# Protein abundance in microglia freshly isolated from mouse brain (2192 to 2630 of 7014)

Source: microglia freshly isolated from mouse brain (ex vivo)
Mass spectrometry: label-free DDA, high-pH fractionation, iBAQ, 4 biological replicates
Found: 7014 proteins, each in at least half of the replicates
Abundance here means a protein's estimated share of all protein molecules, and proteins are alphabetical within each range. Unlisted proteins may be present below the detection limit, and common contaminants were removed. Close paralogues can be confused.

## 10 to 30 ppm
Aaas, Aladin
Aamdc, Mth938 domain-containing protein
Abcd3, ATP-binding cassette sub-family D member 3
Abitram, Protein Abitram
Acap2, Arf-GAP with coiled-coil, ANK repeat and PH domain-containing protein 2
Acat2, Acetyl-CoA acetyltransferase, cytosolic
Acot2, Acyl-coenzyme A thioesterase 2, mitochondrial
Acsbg1, Long-chain-fatty-acid--CoA ligase ACSBG1
Acsl5, Long-chain-fatty-acid--CoA ligase 5
Adnp, Activity-dependent neuroprotector homeobox protein
Ago2, Protein argonaute-2
Aim2, Interferon-inducible protein AIM2
Aip, AH receptor-interacting protein
Akap8l, A-kinase anchor protein 8-like
Akr1e2, 1,5-anhydro-D-fructose reductase
Aldh1a1, Aldehyde dehydrogenase 1A1
Aldh1l1, Cytosolic 10-formyltetrahydrofolate dehydrogenase
Alg5, Dolichyl-phosphate beta-glucosyltransferase
Ankfy1, Rabankyrin-5
Ankrd13a, Ankyrin repeat domain-containing protein 13A
Ap3m1, AP-3 complex subunit mu-1
Apoo, MICOS complex subunit Mic26
Aqr, RNA helicase aquarius
Arb2a, Cotranscriptional regulator ARB2A
Arfgap1, ADP-ribosylation factor GTPase-activating protein 1
Arfip1, Arfaptin-1
Arhgap1, Rho GTPase-activating protein 1
Arhgap27, Rho GTPase-activating protein 27
Arhgap4, Rho GTPase activating protein 4
Arl3, ADP-ribosylation factor-like protein 3
Arl6ip4, ADP-ribosylation factor-like protein 6-interacting protein 4
Arpc1a, Actin-related protein 2/3 complex subunit 1A
Asf1a, Histone chaperone ASF1A
Atad1, Outer mitochondrial transmembrane helix translocase
Atp2b1, Plasma membrane calcium-transporting ATPase 1
Atp6ap1, V-type proton ATPase subunit S1
Atp6v0a1, V-type proton ATPase 116 kDa subunit a 1
Atrx, Transcriptional regulator ATRX
Auh, Methylglutaconyl-CoA hydratase, mitochondrial
Babam1, BRISC and BRCA1-A complex member 1
Babam2, BRISC and BRCA1-A complex member 2
Bag6, Large proline-rich protein BAG6
Bcl2l13, Bcl-2-like protein 13
Blnk, B-cell linker protein
Bop1, Ribosome biogenesis protein BOP1
Brd3, Bromodomain-containing protein 3
Brix1, Ribosome biogenesis protein BRX1 homolog
Btaf1, B-TFIID TATA-box binding protein associated factor 1
Btk, Tyrosine-protein kinase BTK
Bysl, Bystin
Cald1, Caldesmon 1
Casp3, Caspase-3
Cav1, Caveolin-1
Cbx8, Chromobox protein homolog 8
Cdk13, Cyclin-dependent kinase 13
Cdk5, Cyclin-dependent kinase 5
Cdk9, Cyclin-dependent kinase 9
Cdkn1b, Cyclin-dependent kinase inhibitor 1B
Cds2, Phosphatidate cytidylyltransferase 2
Cebpa, CCAAT/enhancer-binding protein alpha
Cenpa, Histone H3-like centromeric protein A
Cep135, Centrosomal protein of 135 kDa
Cfl2, Cofilin-2
Champ1, Chromosome alignment-maintaining phosphoprotein 1
Ckmt1, Creatine kinase U-type, mitochondrial
Clcc1, Chloride channel CLIC-like protein 1
Clic6, Chloride intracellular channel protein 6
Clip1, CAP-Gly domain-containing linker protein 1
Clip2, CAP-Gly domain-containing linker protein 2
Clp1, Polyribonucleotide 5'-hydroxyl-kinase Clp1
Commd10, COMM domain-containing protein 10
Commd2, COMM domain-containing protein 2
Commd5, COMM domain-containing protein 5
Commd7, COMM domain-containing protein 7
Cops7b, COP9 signalosome complex subunit 7b
Cpt1a, Carnitine O-palmitoyltransferase 1, liver isoform
Creld2, Protein disulfide isomerase Creld2
Crip2, Cysteine-rich protein 2
Cript, Cysteine-rich PDZ-binding protein
Crlf3, Cytokine receptor-like factor 3
Crnkl1, Crooked neck-like protein 1
Crocc, Rootletin
Cryzl1, Quinone oxidoreductase-like protein 1
Csnk1a1, Casein kinase I isoform alpha
Ctdp1, RNA polymerase II subunit A C-terminal domain phosphatase
Ctnnd1, Catenin delta-1
Ctr9, RNA polymerase-associated protein CTR9 homolog
Ctsc, Dipeptidyl peptidase 1
Cul4b, Cullin-4B
Cul5, Cullin-5
Cwc22, Pre-mRNA-splicing factor CWC22 homolog
Cwf19l1, CWF19-like protein 1
Cxxc1, CXXC-type zinc finger protein 1
Dbt, Lipoamide acyltransferase component of branched-chain alpha-keto acid dehydrogenase complex, mitochondrial
Dcakd, Dephospho-CoA kinase domain-containing protein
Dctn4, Dynactin subunit 4
Dctn5, Dynactin subunit 5
Ddrgk1, DDRGK domain-containing protein 1
Ddx41, Probable ATP-dependent RNA helicase DDX41
Ddx47, Probable ATP-dependent RNA helicase DDX47
Dennd10, DENN domain-containing protein 10
Dguok, Deoxyguanosine kinase, mitochondrial
Dhcr7, 7-dehydrocholesterol reductase
Diaph2, Protein diaphanous homolog 2
Dido1, Death-inducer obliterator 1
Dimt1, Dimethyladenosine transferase
Dip2b, Disco-interacting protein 2 homolog B
Dmac1, Distal membrane-arm assembly complex protein 1
Dnm1l, Dynamin-1-like protein
Dock8, Dedicator of cytokinesis protein 8
Dok1, Docking protein 1
Dpy19l1, Protein C-mannosyl-transferase DPY19L1
Drg2, Developmentally-regulated GTP-binding protein 2
Echdc1, Ethylmalonyl-CoA decarboxylase
Eea1, Early endosome antigen 1
Elf1, ETS-related transcription factor Elf-1
Emc3, ER membrane protein complex subunit 3
Emc6, ER membrane protein complex subunit 6
Endod1, Endonuclease domain-containing 1 protein
Epb41, Protein 4.1
Eral1, GTPase Era, mitochondrial
Ethe1, Persulfide dioxygenase ETHE1, mitochondrial
Etv6, Transcription factor ETV6
Ezr, Ezrin
Fadd, FAS-associated death domain protein
Fahd2a, Oxaloacetate tautomerase Fahd2a, mitochondrial
Fam107b, Protein FAM107B
Fam91a1, Protein FAM91A1
Fhl1, Four and a half LIM domains protein 1
Fkbp15, FK506-binding protein 15
Gabarap, Gamma-aminobutyric acid receptor-associated protein
Gabpb1, GA-binding protein subunit beta-1
Gal3st4, Galactose-3-O-sulfotransferase 4
Galnt2, Polypeptide N-acetylgalactosaminyltransferase 2
Gbe1, 1,4-alpha-glucan-branching enzyme
Gclc, Glutamate--cysteine ligase catalytic subunit
Gclm, Glutamate--cysteine ligase regulatory subunit
Gfer, FAD-linked sulfhydryl oxidase ALR
Gfus, GDP-L-fucose synthase
Ggps1, Geranylgeranyl pyrophosphate synthase
Glb1, Beta-galactosidase
Gmeb1, Glucocorticoid modulatory element-binding protein 1
Gmip, GEM-interacting protein
Gmppa, Mannose-1-phosphate guanylyltransferase regulatory subunit alpha
Gnas, Guanine nucleotide-binding protein G(s) subunit alpha isoforms XLas
Gnl3, Guanine nucleotide-binding protein-like 3
Golgb1, Golgin B1
Gorasp1, Golgi reassembly-stacking protein 1
Gorasp2, Golgi reassembly-stacking protein 2
Gpalpp1, GPALPP motifs-containing protein 1
Gpkow, G-patch domain and KOW motifs-containing protein
Gsk3b, Glycogen synthase kinase-3 beta
Gss, Glutathione synthetase
Gtf3c2, General transcription factor 3C polypeptide 2
Gtf3c4, General transcription factor 3C polypeptide 4
Gtf3c5, General transcription factor 3C polypeptide 5
Hint2, Adenosine 5'-monophosphoramidase HINT2
Hivep3, Transcription factor HIVEP3
Hmg20a, High mobility group protein 20A
Hsf1, Heat shock factor protein 1
Hspb1, Heat shock protein beta-1
Htra2, Serine protease HTRA2, mitochondrial
Hvcn1, Voltage-gated hydrogen channel 1
Iars2, Isoleucine--tRNA ligase, mitochondrial
Ints3, Integrator complex subunit 3
Ints7, Integrator complex subunit 7
Ipo9, Importin-9
Irf2, Interferon regulatory factor 2
Irf2bpl, Probable E3 ubiquitin-protein ligase IRF2BPL
Isg20l2, Interferon-stimulated 20 kDa exonuclease-like 2
Isoc2a, Isochorismatase domain-containing protein 2A
Itgav, Integrin alpha-V
Iws1, Protein IWS1 homolog
Jagn1, Protein jagunal homolog 1
Kat7, Histone acetyltransferase KAT7
Kat8, Histone acetyltransferase KAT8
Kcnk6, Potassium channel subfamily K member 6
Kdm3b, Lysine-specific demethylase 3B
Klc4, Kinesin light chain 4
Krt8, Keratin, type II cytoskeletal 8
Ktn1, Kinectin
Lancl1, Glutathione S-transferase LANCL1
Ldah, Lipid droplet-associated hydrolase
Lemd3, Inner nuclear membrane protein Man1
Letm1, Mitochondrial proton/calcium exchanger protein
Letmd1, LETM1 domain-containing protein 1
Lima1, LIM domain and actin-binding protein 1
Lin7c, Protein lin-7 homolog C
Lipa, Lysosomal acid lipase/cholesteryl ester hydrolase
Lrp1, Prolow-density lipoprotein receptor-related protein 1
Lrrfip1, Leucine-rich repeat flightless-interacting protein 1
Lyar, Cell growth-regulating nucleolar protein
Lyrm4, LYR motif-containing protein 4
Macf1, Microtubule-actin cross-linking factor 1, isoforms 1/2/3/4
Macrod1, ADP-ribose glycohydrolase MACROD1
Macroh2a2, Core histone macro-H2A.2
Mad2l1, Mitotic spindle assembly checkpoint protein MAD2A
Mafb, Transcription factor MafB
Man1a1, Mannosyl-oligosaccharide 1,2-alpha-mannosidase IA
Man1c1, alpha-1,2-Mannosidase
Maoa, Amine oxidase [flavin-containing] A
Map1lc3a, Microtubule-associated protein 1 light chain 3 alpha
Marcksl1, MARCKS-related protein
Mars1, Methionine--tRNA ligase, cytoplasmic
Mbd1, Methyl-CpG-binding domain protein 1
Mccc2, Methylcrotonoyl-CoA carboxylase beta chain, mitochondrial
Med30, Mediator of RNA polymerase II transcription subunit 30
Mef2c, Myocyte-specific enhancer factor 2C
Memo1, Protein MEMO1
Mettl16, RNA N(6)-adenosine-methyltransferase METTL16
Mettl3, N(6)-adenosine-methyltransferase catalytic subunit METTL3
Mfge8, Lactadherin
Mgst3, Glutathione S-transferase 3, mitochondrial
Mix23, Protein MIX23
Mknk1, MAP kinase-interacting serine/threonine-protein kinase 1
Mlf2, Myeloid leukemia factor 2
Mmtag2, Multiple myeloma tumor-associated protein 2 homolog
Mphosph6, M-phase phosphoprotein 6
Msra, Mitochondrial peptide methionine sulfoxide reductase
Mtcl2, Microtubule cross-linking factor 2
Mtnd5, NADH-ubiquinone oxidoreductase chain 5
Mtx1, Metaxin-1
Mustn1, Musculoskeletal embryonic nuclear protein 1
Myl12b, Myosin regulatory light chain 12B
Naa15, N-alpha-acetyltransferase 15, NatA auxiliary subunit
Nabp2, SOSS complex subunit B1
Nacc1, Nucleus accumbens-associated protein 1
Nagpa, N-acetylglucosamine-1-phosphodiester alpha-N-acetylglucosaminidase
Nasp, Nuclear autoantigenic sperm protein
Nck1, SH2/SH3 adapter protein Nck1
Ndp, Norrin
Nfatc2, Nuclear factor of activated T-cells, cytoplasmic 2
Nfic, Nuclear factor 1 C-type
Nfs1, Cysteine desulfurase
Nfyb, Nuclear transcription factor Y subunit beta
Nhlrc2, NHL repeat-containing protein 2
Nid2, Nidogen-2
Nipbl, Nipped-B-like protein
Nt5c2, Cytosolic purine 5'-nucleotidase
Nub1, NEDD8 ultimate buster 1
Nubp2, Cytosolic Fe-S cluster assembly factor NUBP2
Nucb2, Nucleobindin-2
Nudcd2, NudC domain-containing protein 2
Nup188, Nucleoporin NUP188
Odr4, Protein odr-4 homolog
Ogt, UDP-N-acetylglucosamine--peptide N-acetylglucosaminyltransferase 110 kDa subunit
Olfml3, Olfactomedin-like protein 3
P01634, Ig kappa chain V-V region MOPC 21
Pabpc4, Polyadenylate-binding protein
Pak1ip1, p21-activated protein kinase-interacting protein 1
Parp2, Poly [ADP-ribose] polymerase 2
Paxbp1, PAX3- and PAX7-binding protein 1
Pbrm1, Protein polybromo-1
Pcbd2, Pterin-4-alpha-carbinolamine dehydratase 2
Pdcl3, Phosducin-like protein 3
Pde6d, Retinal rod rhodopsin-sensitive cGMP 3',5'-cyclic phosphodiesterase subunit delta
Pdk1, [Pyruvate dehydrogenase (acetyl-transferring)] kinase isozyme 1, mitochondrial
Pdxdc1, Pyridoxal-dependent decarboxylase domain-containing protein 1
Pex11b, Peroxisomal membrane protein 11B
Phax, Phosphorylated adapter RNA export protein
Pigs, GPI-anchor transamidase component PIGS
Pigt, GPI-anchor transamidase component PIGT
Pik3cg, Phosphatidylinositol 4,5-bisphosphate 3-kinase catalytic subunit gamma isoform
Pik3r1, Phosphatidylinositol 3-kinase regulatory subunit alpha
Pitpnc1, Cytoplasmic phosphatidylinositol transfer protein 1
Pkn1, Serine/threonine-protein kinase N1
Plcb3, 1-phosphatidylinositol 4,5-bisphosphate phosphodiesterase beta-3
Plxnb2, Plexin-B2
Pml, Protein PML
Polb, DNA polymerase beta
Pold1, DNA polymerase delta catalytic subunit
Pole3, DNA polymerase epsilon subunit 3
Polr1c, DNA-directed RNA polymerases I and III subunit RPAC1
Pom121, Nuclear envelope pore membrane protein POM 121
Ppie, Peptidyl-prolyl cis-trans isomerase E
Ppil3, Peptidyl-prolyl cis-trans isomerase-like 3
Ppm1b, Protein phosphatase 1B
Ppp1r18, Phostensin
Ppp3r1, Calcineurin subunit B type 1
Ppwd1, Peptidylprolyl isomerase domain and WD repeat-containing protein 1
Prkaa1, 5'-AMP-activated protein kinase catalytic subunit alpha-1
Prkrip1, PRKR-interacting protein 1
Prpf39, Pre-mRNA-processing factor 39
Prrc1, Protein PRRC1
Prrc2c, Protein PRRC2C
Prxl2b, Prostamide/prostaglandin F synthase
Psmb5, Proteasome subunit beta type-5
Psmd10, 26S proteasome non-ATPase regulatory subunit 10
Psmf1, Proteasome inhibitor PI31 subunit
Ptbp2, Polypyrimidine tract-binding protein 2
Ptprc, Receptor-type tyrosine-protein phosphatase C
Pttg1ip, Pituitary tumor-transforming gene 1 protein-interacting protein
Pum1, Pumilio homolog 1
Pygm, Glycogen phosphorylase, muscle form
Q80WR5, UPF0688 protein C1orf174 homolog
Q8WUR0, Protein C19orf12 homolog
Rab27a, Ras-related protein Rab-27A
Rad51, DNA repair protein RAD51 homolog 1
Ramac, RNA guanine-N7 methyltransferase activating subunit
Raph1, Ras association (RalGDS/AF-6) and pleckstrin homology domains 1
Rasa4, Ras GTPase-activating protein 4
Rbbp6, E3 ubiquitin-protein ligase RBBP6
Rbm15, RNA-binding protein 15
Rbm27, RNA-binding protein 27
Rbm5, RNA-binding protein 5
Rbm6, RNA binding motif protein 6
Rbm7, RNA-binding protein 7
Rbmx, RNA-binding motif protein, X chromosome
Rcor1, REST corepressor 1
Rdh11, Retinol dehydrogenase 11
Rdh14, Retinol dehydrogenase 14
Rexo4, RNA exonuclease 4
Rfc4, Replication factor C subunit 4
Rfx1, MHC class II regulatory factor RFX1
Rigi, Antiviral innate immune response receptor RIG-I
Rilpl1, RILP-like protein 1
Riox2, Ribosomal oxygenase 2
Rnaseh2b, Ribonuclease H2 subunit B
Rnaseh2c, Ribonuclease H2 subunit C
Rnf40, E3 ubiquitin-protein ligase BRE1B
Rnf7, RING-box protein 2
Rngtt, mRNA-capping enzyme
Rock2, Rho-associated protein kinase 2
Rpa2, Replication protein A 32 kDa subunit
Rpl7l1, Large ribosomal subunit protein uL30-like 1
Rrp1b, Ribosomal RNA processing protein 1 homolog B
Rsf1, Remodeling and spacing factor 1
Runx1, Runt-related transcription factor 1
Rybp, RING1 and YY1-binding protein
Sap130, Histone deacetylase complex subunit SAP130
Sap30bp, SAP30-binding protein
Saraf, Store-operated calcium entry-associated regulatory factor
Scaf11, SR-related CTD-associated factor 11
Scamp1, Secretory carrier-associated membrane protein 1
Sccpdh, Saccharopine dehydrogenase-like oxidoreductase
Sdhd, Succinate dehydrogenase [ubiquinone] cytochrome b small subunit, mitochondrial
Sec24b, SEC24 homolog B, COPII coat complex component
Sec63, Translocation protein SEC63 homolog
Selenot, Thioredoxin reductase-like selenoprotein T
Senp7, Sentrin-specific protease 7
Serpinb9, Leukocyte elastase inhibitor
Serpine2, Glia-derived nexin
Sfr1, Swi5-dependent recombination DNA repair protein 1 homolog
Sh3gl1, Endophilin-A2
Sigmar1, Sigma non-opioid intracellular receptor 1
Slc25a10, Mitochondrial dicarboxylate carrier
Slc25a20, Mitochondrial carnitine/acylcarnitine carrier protein
Slc2a1, Solute carrier family 2, facilitated glucose transporter member 1
Slc35b2, Adenosine 3'-phospho 5'-phosphosulfate transporter 1
Slc39a7, Zinc transporter SLC39A7
Slmap, Sarcolemmal membrane-associated protein
Smarcd1, SWI/SNF-related matrix-associated actin-dependent regulator of chromatin subfamily D member 1
Smim26, Gene model 561, (NCBI)
Snap25, Synaptosomal-associated protein 25
Snap29, Synaptosomal-associated protein 29
Snx27, Sorting nexin-27
Sp100, Nuclear autoantigen Sp-100
Sp2, Transcription factor Sp2
Spart, Spartin
Srbd1, S1 RNA-binding domain-containing protein 1
Srek1, Splicing regulatory glutamine/lysine-rich protein 1
Stard3nl, STARD3 N-terminal-like protein
Stk10, Serine/threonine-protein kinase 10
Stmn2, Stathmin-2
Stn1, CST complex subunit STN1
Sts, Steryl-sulfatase
Stx4, Syntaxin-4
Stx8, Syntaxin-8
Stxbp2, Syntaxin-binding protein 2
Suds3, Sin3 histone deacetylase corepressor complex component SDS3
Swap70, Switch-associated protein 70
Tacc1, Transforming acidic coiled-coil-containing protein 1
Taf10, Transcription initiation factor TFIID subunit 10
Taf4, TATA-box binding protein associated factor 4
Taf6, Transcription initiation factor TFIID subunit 6
Taf9, Transcription initiation factor TFIID subunit 9
Tbp/Tbpl2, TATA-box-binding protein
Tfam, Transcription factor A, mitochondrial
Tfip11, Tuftelin-interacting protein 11
Thumpd3, tRNA (guanine(6)-N(2))-methyltransferase THUMP3
Timm44, Mitochondrial import inner membrane translocase subunit TIM44
Tmbim6, Bax inhibitor 1
Tmem106b, Transmembrane protein 106B
Tmem11, Transmembrane protein 11, mitochondrial
Tmem167a, Protein kish-A
Tmem19, Transmembrane protein 19
Tmem214, Transmembrane protein 214
Tmod3, Tropomodulin-3
Toe1, Target of EGR1 protein 1
Tollip, Toll-interacting protein
Tox4, TOX high mobility group box family member 4
Tp53bp1, TP53-binding protein 1
Tp53rkb, EKC/KEOPS complex subunit Tp53rkb
Trappc3, Trafficking protein particle complex subunit 3
Trappc4, Trafficking protein particle complex subunit 4
Trem2, Triggering receptor expressed on myeloid cells 2
Trex1, Three-prime repair exonuclease 1
Trmt112, Multifunctional methyltransferase subunit TRM112-like protein
Trmt1l, tRNA (guanine(27)-N(2))-dimethyltransferase
Ttll12, Tubulin--tyrosine ligase-like protein 12
Txnl4a, Thioredoxin-like protein 4A
Uba6, Ubiquitin-like modifier-activating enzyme 6
Uba7, Ubiquitin-like modifier-activating enzyme 7
Ube2a, Ubiquitin-conjugating enzyme E2 A
Ube2f, NEDD8-conjugating enzyme UBE2F
Ube2h, Ubiquitin-conjugating enzyme E2 H
Ube2r2, Ubiquitin-conjugating enzyme E2 R2
Ubqln2, Ubiquilin-2
Uchl5, Ubiquitin carboxyl-terminal hydrolase isozyme L5
Ufl1, E3 UFM1-protein ligase 1
Ufsp2, Ufm1-specific protease 2
Utp23, rRNA-processing protein UTP23 homolog
Vamp4, Vesicle-associated membrane protein 4
Vbp1, Prefoldin subunit 3
Vma21, Vacuolar ATPase assembly integral membrane protein Vma21
Vps11, Vacuolar protein sorting-associated protein 11 homolog
Vps26b, Vacuolar protein sorting-associated protein 26B
Vps33a, Vacuolar protein sorting-associated protein 33A
Vps35l, VPS35 endosomal protein-sorting factor-like
Vps36, Vacuolar protein-sorting-associated protein 36
Vps4a, Vacuolar protein sorting-associated protein 4A
Washc1, WASH complex subunit 1
Wdr37, WD repeat-containing protein 37
Wdr45b, WD repeat domain phosphoinositide-interacting protein 3
Whr1, Winged helix repair factor 1
Wipf1, WAS/WASL-interacting protein family member 1
Wtap, Pre-mRNA-splicing regulator WTAP
Xrcc5, X-ray repair cross-complementing protein 5
Yeats4, YEATS domain-containing protein 4
Zbtb8os, Protein archease
Zc3h15, Zinc finger CCCH domain-containing protein 15
Zc3h6, Zinc finger CCCH domain-containing protein 6
Zc3hc1, Zinc finger C3HC-type protein 1
Zcrb1, Zinc finger CCHC-type and RNA-binding motif-containing protein 1
Zmiz1, Zinc finger MIZ domain-containing protein 1
Zmynd8, Zinc finger, MYND-type containing 8
Znf740, Zinc finger protein 740
Znf787, Zinc finger protein 787
Znf830, Zinc finger protein 830